Title: Penicillin-binding protein 1A (mrcA) in Pseudomonas putida [Q88CU6]

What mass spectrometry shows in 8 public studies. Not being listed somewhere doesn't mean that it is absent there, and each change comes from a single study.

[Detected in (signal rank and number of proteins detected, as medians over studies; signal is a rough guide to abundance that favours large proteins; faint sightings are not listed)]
- cultured cells — rank 980 of 2100 (8 studies, middle half 870 to 1300)

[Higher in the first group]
- L-malate added to D-alanine vs D-alanine alone — engineered Pseudomonas putida KT2440 strain grown in M9 minimal medium — 1.7× (n=3)
- CRISPRi PP_0368+PP_0751+PP_4189 vs control strain — Pseudomonas putida KT2440 CRISPRi strains engineered for isoprenol production — 1.6× (n=3)